Title: Proteins differing between rat liver and rat brain (1 to 306 of 1841)

Digests of fresh-frozen rat liver and brain were measured by label-free data-independent acquisition (Zeno SWATH) and quantified with DIA-NN as part of a method-benchmarking study. Each organ digest was injected repeatedly, so the replicates reflect measurement precision rather than variation between animals.

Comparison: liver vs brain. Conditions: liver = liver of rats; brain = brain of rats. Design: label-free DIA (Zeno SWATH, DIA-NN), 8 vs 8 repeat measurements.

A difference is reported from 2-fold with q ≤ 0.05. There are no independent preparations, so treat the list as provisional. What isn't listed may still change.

Of 2915 proteins compared, 847 were higher and 994 lower in “liver” than in “brain”.

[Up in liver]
Sult1a1; 480x, q=1e-16
Ca3; 380x, q=1e-06
Arg1; 320x, q=4e-19
Cth; 240x, q=4e-20
Cps1; 160x, q=1e-07
Bhmt; 160x, q=3e-07
Ass1; 150x, q=2e-20
Acox2; 130x, q=4e-10
Amacr; 130x, q=1e-20
Cat; 120x, q=3e-25
Hmgcs2; 120x, q=1e-11
Pcbd1; 110x, q=2e-18
Phyh; 110x, q=3e-18
Hsd11b1; 100x, q=5e-23
Pon1; 100x, q=2e-13
Ephx1; 100x, q=8e-23
P02761 Major urinary protein; 95x, q=1e-13
Rdh16; 92x, q=9e-07
Chdh; 80x, q=3e-15
Pygl; 72x, q=2e-22
Krt18; 70x, q=2e-18
Acaa2; 70x, q=3e-25
Krt8; 69x, q=4e-15
Sardh; 62x, q=1e-14
Dmgdh; 59x, q=7e-06
Sord; 54x, q=1e-21
Comt; 54x, q=1e-23
Pbld; 54x, q=3e-13
Rida; 53x, q=3e-24
Ak2; 53x, q=4e-21
Cyb5a; 51x, q=8e-25
Pecr; 50x, q=6e-23
Tkfc; 47x, q=6e-21
Ftcd; 47x, q=4e-13
Fmo1; 46x, q=1e-13
Gne; 43x, q=1e-10
Acadm; 42x, q=2e-21
Acsl1; 42x, q=6e-21
Nit2; 41x, q=3e-21
Acaa1a; 37x, q=9e-24
Khk; 37x, q=3e-12
Selenbp1; 37x, q=7e-22
Csad; 35x, q=3e-23
Aass; 32x, q=2e-09
Asl; 31x, q=1e-20
Ptgr1; 30x, q=1e-05
Rgn; 30x, q=6e-06
Aldh4a1; 30x, q=7e-25
Lonp2; 29x, q=4e-11
Aldh1a1; 29x, q=1e-23
Gstt1; 29x, q=9e-12
Pdia4; 29x, q=3e-25
Nsdhl; 29x, q=4e-14
P16391 RT1 class I histocompatibility antigen, AA alpha chain; 29x, q=1e-08
Acox3; 29x, q=4e-15
Dcxr; 28x, q=1e-18
Hp; 27x, q=4e-21
Hadh; 27x, q=5e-21
Aldh1l1; 26x, q=3e-25
Hmgcl; 26x, q=3e-17
Cyp4f1; 26x, q=5e-10
Mcfd2; 25x, q=1e-11
Scly; 24x, q=2e-12
Xylb; 24x, q=3e-15
Pklr; 24x, q=7e-05
P4hb; 24x, q=6e-24
Suox; 23x, q=5e-19
Ftl1; 23x, q=5e-18
Entpd5; 23x, q=2e-11
Dnajc3; 23x, q=2e-17
Acadsb; 23x, q=3e-12
Acox1; 23x, q=8e-16
Acads; 22x, q=5e-22
Pdlim1; 22x, q=2e-10
Eci1; 21x, q=1e-21
Glyctk; 21x, q=3e-09

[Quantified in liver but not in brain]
Mgst1; 8/8 replicates
Gsta1; 8/8 replicates
Fabp1; 8/8 replicates
Hpd; 8/8 replicates
Gsta2; 8/8 replicates
Baat; 8/8 replicates
Akr1d1; 8/8 replicates
Uox; 8/8 replicates
Mat1a; 8/8 replicates
Ces1f; 8/8 replicates
Gnmt; 8/8 replicates
Tmt1b; 8/8 replicates
Ugt2b15; 8/8 replicates
Sult1e1; 8/8 replicates
Cyp2c70; 8/8 replicates
Dpys; 8/8 replicates
Cyp2e1; 8/8 replicates
Cyp2d1; 8/8 replicates
Cep55; 8/8 replicates
Ccdc33; 8/8 replicates
Pon3; 8/8 replicates
Ctsc; 8/8 replicates
Rdh7; 8/8 replicates
Cyp2d3; 8/8 replicates
Ugdh; 8/8 replicates
Echdc3; 8/8 replicates
Agmat; 8/8 replicates
Ttc36; 8/8 replicates
Hsd17b13; 8/8 replicates
Slc2a2; 8/8 replicates
Cyp3a18; 8/8 replicates
Asgr1; 8/8 replicates
Dpp4; 8/8 replicates
Keg1; 8/8 replicates
Kmo; 8/8 replicates
Bbox1; 8/8 replicates
Ugt2b37; 8/8 replicates
P81828 Urinary protein 2; 8/8 replicates
Ttpa; 8/8 replicates
Ceacam1; 8/8 replicates
Kynu; 8/8 replicates
Q63010 Liver carboxylesterase B-1; 8/8 replicates
Ugt1a5; 8/8 replicates
Steap4; 8/8 replicates
Acnat2; 8/8 replicates
Cyp2c13; 8/8 replicates
Fcgr2; 8/8 replicates
Gusb; 8/8 replicates
Iyd; 8/8 replicates
Pdzk1; 8/8 replicates
Cyp2b2; 8/8 replicates
Cyp4a12; 8/8 replicates
Scarb1; 8/8 replicates
Gsta5; 8/8 replicates
Aadac; 8/8 replicates
Plbd1; 8/8 replicates
Pigr; 8/8 replicates
Akr1c18; 8/8 replicates
Acot12; 8/8 replicates
Ambp; 8/8 replicates
Slc26a1; 8/8 replicates
A1cf; 8/8 replicates
Mbl1; 8/8 replicates
Hsd17b6; 8/8 replicates
Gchfr; 8/8 replicates
Ca5a; 8/8 replicates
Abcc2; 8/8 replicates
Igf1; 8/8 replicates
Enpp3; 8/8 replicates
Cyp4v2; 8/8 replicates
Aspg; 8/8 replicates
Sec16b; 8/8 replicates
Septin12; 8/8 replicates
Lgals2; 8/8 replicates
Nqo2; 8/8 replicates
Asgr2; 8/8 replicates
Lsr; 8/8 replicates

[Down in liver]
Mbp; 740x, q=1e-16
Syn1; 520x, q=1e-06
Cnp; 500x, q=1e-23
Camk2g; 430x, q=2e-14
Snca; 230x, q=2e-14
Ppp3r1; 180x, q=3e-16
Stxbp1; 170x, q=5e-06
Hk1; 160x, q=9e-19
Tubb3; 140x, q=2e-15
Ina; 130x, q=1e-10
Ldhb; 130x, q=4e-24
Rhob; 100x, q=1e-17
Ckb; 96x, q=6e-24
Ncald; 96x, q=1e-19
Slc25a4; 90x, q=1e-20
Dpysl2; 85x, q=4e-27
Dbn1; 82x, q=2e-17
Camk2d; 78x, q=1e-12
Cplx2; 77x, q=1e-15
Fscn1; 75x, q=2e-19
Wasf1; 74x, q=8e-14
Pkm; 70x, q=4e-24
Gfap; 70x, q=5e-14
Map1lc3a; 68x, q=2e-19
Syn2; 64x, q=2e-17
Slc7a5; 63x, q=2e-11
Myo5a; 62x, q=1e-16
Palm; 62x, q=3e-13
Vamp2; 62x, q=2e-22
Slc4a4; 57x, q=5e-18
Atp2b4; 56x, q=2e-15
Atp1b1; 56x, q=2e-23
Cyth2; 55x, q=1e-10
Syngap1; 54x, q=3e-15
Pak1; 52x, q=5e-08
Nsf; 52x, q=3e-25
Dnajc5; 51x, q=5e-19
Sirt2; 50x, q=3e-22
Pfkp; 49x, q=2e-15
Atp6v0a1; 49x, q=8e-21
Dpysl3; 48x, q=4e-19
Slc12a5; 48x, q=1e-10
Ppp3ca; 47x, q=1e-10
Pfkm; 46x, q=2e-13
Atp2b1; 45x, q=3e-20
Gja1; 44x, q=2e-14
Ak1; 42x, q=2e-13
Mapre3; 40x, q=5e-19
Mapre2; 39x, q=3e-13
Prkcb; 38x, q=2e-15
Bin1; 38x, q=5e-18
Acot7; 38x, q=2e-22
Synj1; 38x, q=1e-13
Gnb4; 38x, q=9e-11
Stmn1; 37x, q=6e-24
Ndrg1; 37x, q=5e-09
Pea15; 36x, q=2e-18
Ltbp2; 35x, q=1e-08
Cd9; 35x, q=7e-13
Ensa; 34x, q=6e-12
Septin5; 33x, q=8e-17
Atp6v1c1; 33x, q=8e-18
Ywhah; 32x, q=9e-21
Ndrg3; 32x, q=2e-15
Pdxp; 31x, q=1e-19
Cacna2d1; 30x, q=3e-09
Rap2b; 29x, q=4e-18
Gnb1; 28x, q=9e-20
Them4; 28x, q=3e-11
Ppp3cb; 28x, q=8e-15
Pygb; 28x, q=2e-12
Kif2a; 27x, q=2e-07
Scn2a; 27x, q=1e-06
Prkar2b; 27x, q=3e-07
Aldoa; 27x, q=1e-20
Mapt; 27x, q=3e-09

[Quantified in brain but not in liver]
Sncb; 8/8 replicates
Plp1; 8/8 replicates
Pcp4; 8/8 replicates
Uchl1; 8/8 replicates
Nefl; 8/8 replicates
S100b; 8/8 replicates
Eno2; 8/8 replicates
Stx1b; 8/8 replicates
Atp1a3; 8/8 replicates
Vsnl1; 8/8 replicates
Syp; 8/8 replicates
Rab3c; 8/8 replicates
Snap25; 8/8 replicates
Pfn2; 8/8 replicates
Aldoc; 8/8 replicates
Slc1a2; 8/8 replicates
Gpm6a; 8/8 replicates
Tuba3a; 8/8 replicates
Atp1b2; 8/8 replicates
Slc17a7; 8/8 replicates
Sv2a; 8/8 replicates
Dpysl5; 8/8 replicates
Syngr1; 8/8 replicates
Amph; 8/8 replicates
Mag; 8/8 replicates
Slc1a3; 8/8 replicates
Slc6a11; 8/8 replicates
Phyhipl; 8/8 replicates
Stx1a; 8/8 replicates
Septin3; 8/8 replicates
Nefh; 8/8 replicates
Basp1; 8/8 replicates
Atp2b2; 8/8 replicates
Mog; 8/8 replicates
Cadm3; 8/8 replicates
Cap2; 8/8 replicates
Negr1; 8/8 replicates
Ttyh1; 8/8 replicates
Napb; 8/8 replicates
Gap43; 8/8 replicates
Cplx1; 8/8 replicates
Scamp5; 8/8 replicates
Aqp4; 8/8 replicates
Slc8a2; 8/8 replicates
Phyhip; 8/8 replicates
Ndrg4; 8/8 replicates
Atp2b3; 8/8 replicates
Dlg4; 8/8 replicates
Bcat1; 8/8 replicates
Slc2a3; 8/8 replicates
Gnb5; 8/8 replicates
Cst3; 8/8 replicates
Srcin1; 8/8 replicates
Vcan; 8/8 replicates
Gpr158; 8/8 replicates
Dlg2; 8/8 replicates
Cadm1; 8/8 replicates
Scn2b; 8/8 replicates
Gnaz; 8/8 replicates
Lgi1; 8/8 replicates
Ntm; 8/8 replicates
Grm3; 8/8 replicates
Gad2; 8/8 replicates
Camk4; 8/8 replicates
Gabra1; 8/8 replicates
Slc6a1; 8/8 replicates
Pacs1; 8/8 replicates
Pde1b; 8/8 replicates
Tmod2; 8/8 replicates
Dpp6; 8/8 replicates
Rab3b; 8/8 replicates
Enpp6; 8/8 replicates
Synpr; 8/8 replicates
Hpcal4; 8/8 replicates
Hapln1; 8/8 replicates
Gpr37l1; 8/8 replicates
L1cam; 8/8 replicates

The liver side is led by urea-cycle enzymes (arginase-1, carbamoyl-phosphate synthase 1, argininosuccinate synthase), one-carbon and methyl-group metabolism (BHMT, GNMT, MAT1A, sarcosine and dimethylglycine dehydrogenases) and peroxisomal enzymes such as catalase, ACOX2 and phytanoyl-CoA dioxygenase. The brain side holds myelin proteins (MBP, PLP1, CNP), synaptic vesicle machinery (synapsins, SNAP25, synaptophysin, VAMP2) and neuronal cytoskeleton. Fibrinogen on the liver side reflects both hepatic synthesis and retained blood.